## crygm2a Crystallin, gamma M2a, Danio rerio [Q4ZHG3]

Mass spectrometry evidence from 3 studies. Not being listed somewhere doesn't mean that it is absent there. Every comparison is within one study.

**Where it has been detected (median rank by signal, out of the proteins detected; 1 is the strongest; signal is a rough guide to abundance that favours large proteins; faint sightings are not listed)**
• eye  no. 64 of 1700 (2 studies, 51 to 78)

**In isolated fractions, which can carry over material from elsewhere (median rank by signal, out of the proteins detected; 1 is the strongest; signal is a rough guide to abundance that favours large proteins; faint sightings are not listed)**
• lens, nucleus  no. 13 of 1500 (1 study)
• lens, cortex  no. 18 of 1600 (1 study)